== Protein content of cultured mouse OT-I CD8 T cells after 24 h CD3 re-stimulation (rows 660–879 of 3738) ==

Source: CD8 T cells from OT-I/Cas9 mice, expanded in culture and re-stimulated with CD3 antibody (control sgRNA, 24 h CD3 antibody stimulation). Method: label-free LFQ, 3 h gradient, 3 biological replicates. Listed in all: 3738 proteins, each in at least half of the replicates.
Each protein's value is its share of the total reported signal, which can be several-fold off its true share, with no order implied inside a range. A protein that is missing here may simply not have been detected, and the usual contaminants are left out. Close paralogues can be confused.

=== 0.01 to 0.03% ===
Abcf2 – ATP-binding cassette sub-family F member 2
Acaa1a/Acaa1b – 3-ketoacyl-CoA thiolase A, peroxisomal
Acp1 – Low molecular weight phosphotyrosine protein phosphatase
Adsl – Adenylosuccinate lyase
Akr1a1 – Aldo-keto reductase family 1 member A1
Akr1b1 – Aldo-keto reductase family 1 member B1
Arhgef2 – Rho guanine nucleotide exchange factor 2
Arpc2 – Actin-related protein 2/3 complex subunit 2
Ass1 – Argininosuccinate synthase
Atox1 – Copper transport protein ATOX1
Atp5f1d – ATP synthase F(1) complex subunit delta, mitochondrial
Atp5if1 – ATPase inhibitor, mitochondrial
Atp5me – ATP synthase F(0) complex subunit e, mitochondrial
Atrx – Transcriptional regulator ATRX
Bcap29 – B-cell receptor-associated protein 29
Bola2 – BolA-like protein 2
Bud31 – Protein BUD31 homolog
Calu – Calumenin
Capn2 – Calpain-2 catalytic subunit
Ccdc50 – Coiled-coil domain-containing protein 50
Cd44 – CD44 antigen
Chtop – Chromatin target of PRMT1 protein
Ckap5 – Cytoskeleton-associated protein 5
Clint1 – Clathrin interactor 1
Clip1 – CAP-Gly domain-containing linker protein 1
Copa – Coatomer subunit alpha
Cox6a1 – Cytochrome c oxidase subunit 6A1, mitochondrial
Cpsf6 – Cleavage and polyadenylation specificity factor subunit 6
Cs – Citrate synthase, mitochondrial
Csrp1 – Cysteine and glycine-rich protein 1
Cstf2 – Cleavage stimulation factor subunit 2
Dctn1 – Dynactin subunit 1
Dctn2 – Dynactin subunit 2
Ddt – D-dopachrome decarboxylase
Ddx18 – ATP-dependent RNA helicase DDX18
Ddx27 – Probable ATP-dependent RNA helicase DDX27
Ddx39a – ATP-dependent RNA helicase DDX39A
Ddx42 – ATP-dependent RNA helicase DDX42
Def6 – Differentially expressed in FDCP 6
Dhx15 – ATP-dependent RNA helicase DHX15
Dkc1 – H/ACA ribonucleoprotein complex subunit DKC1
Dnaja2 – DnaJ homolog subfamily A member 2
Dnajb11 – DnaJ homolog subfamily B member 11
Dnajc2 – DnaJ homolog subfamily C member 2
Dnajc3 – DnaJ homolog subfamily C member 3
Dnajc7 – DnaJ homolog subfamily C member 7
Dnajc9 – DnaJ homolog subfamily C member 9
Dnttip2 – Deoxynucleotidyltransferase terminal-interacting protein 2
Dock2 – Dedicator of cytokinesis protein 2
Dpy30 – Protein dpy-30 homolog
Edc4 – Enhancer of mRNA-decapping protein 4
Edf1 – Endothelial differentiation-related factor 1
Eea1 – Early endosome antigen 1
Eftud2 – 116 kDa U5 small nuclear ribonucleoprotein component
Eif2a – Eukaryotic translation initiation factor 2A
Eif3e – Eukaryotic translation initiation factor 3 subunit E
Eif3j1/Eif3j2 – Eukaryotic translation initiation factor 3 subunit J-A
Eif4g2 – Eukaryotic translation initiation factor 4 gamma 2
Elob – Elongin-B
Emd – Emerin
Erp44 – Endoplasmic reticulum resident protein 44
Ewsr1 – RNA-binding protein EWS
Ftsj3 – pre-rRNA 2'-O-ribose RNA methyltransferase FTSJ3
Galk1 – Galactokinase
Ganab – Neutral alpha-glucosidase AB
Gbp2 – Guanylate-binding protein 2
Glipr2 – Golgi-associated plant pathogenesis-related protein 1
Glyr1 – Cytokine-like nuclear factor N-PAC
Gnai2/Gnai1 – Guanine nucleotide-binding protein G(i) subunit alpha-2
Gnl3 – Guanine nucleotide-binding protein-like 3
Grb2 – Growth factor receptor-bound protein 2
Gsn – Gelsolin
Gsr – Glutathione reductase, mitochondrial
Gtf2f1 – General transcription factor IIF subunit 1
Gtf2f2 – General transcription factor IIF subunit 2
Gtpbp4 – GTP-binding protein 4
Gzmd – Granzyme D
Gzmg – Granzyme G
H1-0 – Histone H1.0
Hadha – Trifunctional enzyme subunit alpha, mitochondrial
Hcfc1 – Host cell factor 1
Hdac1 – Histone deacetylase 1
Hmga1 – High mobility group protein HMG-I/HMG-Y
Hmgcs1 – Hydroxymethylglutaryl-CoA synthase, cytoplasmic
Hmgn2 – Non-histone chromosomal protein HMG-17
Hnrnpul1 – Heterogeneous nuclear ribonucleoprotein U-like protein 1
Hypk – Huntingtin-interacting protein K
Ifng – Interferon gamma
Igf2r – Cation-independent mannose-6-phosphate receptor
Ik – Protein Red
Ikzf1 – DNA-binding protein Ikaros
Ilf3 – Interleukin enhancer-binding factor 3
Inpp5d – Phosphatidylinositol 3,4,5-trisphosphate 5-phosphatase 1
Ipo5 – Importin-5
Jpt1 – Jupiter microtubule associated homolog 1
Junb – Transcription factor JunB
Larp4 – La-related protein 4
Lars1 – Leucine--tRNA ligase, cytoplasmic
Lig1 – DNA ligase 1
Lonp1 – Lon protease homolog, mitochondrial
Lpxn – Leupaxin
Me2 – NAD-dependent malic enzyme, mitochondrial
Mri1 – Methylthioribose-1-phosphate isomerase
Mrps22 – Small ribosomal subunit protein mS22
Mtdh – Protein LYRIC
Mtrex – Exosome RNA helicase MTR4
Mvp – Major vault protein
Naa15 – N-alpha-acetyltransferase 15, NatA auxiliary subunit
Nat10 – RNA cytidine acetyltransferase
Nedd8 – Ubiquitin-like protein NEDD8
Nfatc1 – Nuclear factor of activated T-cells, cytoplasmic 1
Nfatc2 – Nuclear factor of activated T-cells, cytoplasmic 2
Nfkb2 – Nuclear factor NF-kappa-B p100 subunit
Nifk – MKI67 FHA domain-interacting nucleolar phosphoprotein
Nol10 – Nucleolar protein 10
Nop10 – H/ACA ribonucleoprotein complex subunit 3
Nop14 – Nucleolar protein 14
Nop16 – Nucleolar protein 16
Nub1 – NEDD8 ultimate buster 1
Nudt5 – ADP-sugar pyrophosphatase
Nup210 – Nuclear pore membrane glycoprotein 210
Nup214 – Nuclear pore complex protein Nup214
Nup98 – Nuclear pore complex protein Nup98-Nup96
Pdcd11 – Protein RRP5 homolog
Pdcd5 – Programmed cell death protein 5
Pdha1 – Pyruvate dehydrogenase E1 component subunit alpha, somatic form, mitochondrial
Pebp1 – Phosphatidylethanolamine-binding protein 1
Pfdn1 – Prefoldin subunit 1
Phf5a – PHD finger-like domain-containing protein 5A
Pnn – Pinin
Polr2b – DNA-directed RNA polymerase II subunit RPB2
Prdx2 – Peroxiredoxin-2
Prkar1a – cAMP-dependent protein kinase type I-alpha regulatory subunit
Prpf3 – U4/U6 small nuclear ribonucleoprotein Prp3
Prpf40a – Pre-mRNA-processing factor 40 homolog A
Prpf6 – Pre-mRNA-processing factor 6
Prpf8 – Pre-mRNA-processing-splicing factor 8
Psma3 – Proteasome subunit alpha type-3
Psmb10 – Proteasome subunit beta type-10
Psmb2 – Proteasome subunit beta type-2
Psmb7 – Proteasome subunit beta type-7
Psmd3 – 26S proteasome non-ATPase regulatory subunit 3
Psme3 – Proteasome activator complex subunit 3
Pstpip1 – Proline-serine-threonine phosphatase-interacting protein 1
Qars1 – Glutamine--tRNA ligase
Rab11b/Rab11a – Ras-related protein Rab-11B
Rab11fip1 – Rab11 family-interacting protein 1
Rad23b – UV excision repair protein RAD23 homolog B
Rad50 – DNA repair protein RAD50
Rasal3 – RAS protein activator like-3
Rbbp4 – Histone-binding protein RBBP4
Rcsd1 – CapZ-interacting protein
Rngtt – mRNA-capping enzyme
Rpl22l1 – Ribosomal protein eL22-like 1
Rrp9 – U3 small nucleolar RNA-interacting protein 2
RTRAF – RNA transcription, translation and transport factor protein
S100a13 – Protein S100-A13
Sae1 – SUMO-activating enzyme subunit 1
Samhd1 – Deoxynucleoside triphosphate triphosphohydrolase SAMHD1
Sap18 – Histone deacetylase complex subunit SAP18
Satb1 – DNA-binding protein SATB1
Sbds – Ribosome maturation protein SBDS
Sdf2l1 – Stromal cell-derived factor 2-like protein 1
Sdha – Succinate dehydrogenase [ubiquinone] flavoprotein subunit, mitochondrial
Sdhb – Succinate dehydrogenase [ubiquinone] iron-sulfur subunit, mitochondrial
Sec61b – Protein transport protein Sec61 subunit beta
Septin2 – Septin-2
Sf3a2 – Splicing factor 3A subunit 2
Sfn – 14-3-3 protein sigma
Sh3bp1 – SH3 domain-binding protein 1
Skp1 – S-phase kinase-associated protein 1
Slc25a3 – Solute carrier family 25 member 3
Slk – STE20-like serine/threonine-protein kinase
Sltm – SAFB-like transcription modulator
Smarcc1 – SWI/SNF complex subunit SMARCC1
Smchd1 – Structural maintenance of chromosomes flexible hinge domain-containing protein 1
Snrnp200 – U5 small nuclear ribonucleoprotein 200 kDa helicase
Snrpa1 – U2 small nuclear ribonucleoprotein A'
Snrpg – Small nuclear ribonucleoprotein G
Snw1 – SNW domain-containing protein 1
Snx1 – Sorting nexin-1
Son – Protein SON
Spcs2 – Signal peptidase complex subunit 2
Srsf10 – Serine/arginine-rich splicing factor 10
Srsf7 – Serine/arginine-rich splicing factor 7
Stat3 – Signal transducer and activator of transcription 3
Stat5a – Signal transducer and activator of transcription 5A
Stk10 – Serine/threonine-protein kinase 10
Stk26 – Serine/threonine-protein kinase 26
Sugt1 – Protein SGT1 homolog
Sun2 – SUN domain-containing protein 2
Tap2 – Antigen peptide transporter 2
Tbcb – Tubulin-folding cofactor B
Themis – Protein THEMIS
Timm13 – Mitochondrial import inner membrane translocase subunit Tim13
Timm50 – Mitochondrial import inner membrane translocase subunit TIM50
Tma7 – Translation machinery-associated protein 7
Tmod3 – Tropomodulin-3
Tomm34 – Mitochondrial import receptor subunit TOM34
Tomm70 – Mitochondrial import receptor subunit TOM70
Tpp2 – Tripeptidyl-peptidase 2
Ttn – Titin
Tuba4a – Tubulin alpha-4A chain
Txlna – Alpha-taxilin
U2surp – U2 snRNP-associated SURP motif-containing protein
Uggt1 – UDP-glucose:glycoprotein glucosyltransferase 1
Upf1 – Regulator of nonsense transcripts 1
Uqcrc1 – Cytochrome b-c1 complex subunit 1, mitochondrial
Uqcrc2 – Cytochrome b-c1 complex subunit 2, mitochondrial
Uso1 – General vesicular transport factor p115
Utp18 – U3 small nucleolar RNA-associated protein 18 homolog
Vav1 – Proto-oncogene vav
Vbp1 – Prefoldin subunit 3
Wipf1 – WAS/WASL-interacting protein family member 1
Xrn2 – 5'-3' exoribonuclease 2
Ybx3 – Y-box-binding protein 3
Zc3hav1 – Zinc finger CCCH-type antiviral protein 1
Znf622 – Cytoplasmic 60S subunit biogenesis factor ZNF622
Znrd2 – Protein ZNRD2
Zyx – Zyxin